**Danio rerio dnaja3a DnaJ (Hsp40) homolog, subfamily A, member 3A**

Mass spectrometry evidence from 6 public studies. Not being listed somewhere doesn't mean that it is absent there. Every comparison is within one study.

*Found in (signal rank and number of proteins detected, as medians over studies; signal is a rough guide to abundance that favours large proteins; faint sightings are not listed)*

  embryo	no. 990 of 7700 (1 study)
  liver	no. 1700 of 5200 (1 study)
  PAC2 cells	no. 2200 of 6400 (1 study)
  sperm	no. 2100 of 4700 (1 study)
  ventricle	no. 2300 of 5000 (1 study)
  atrium	no. 2900 of 5300 (1 study)
  larval trunk	no. 3500 of 5700 (1 study)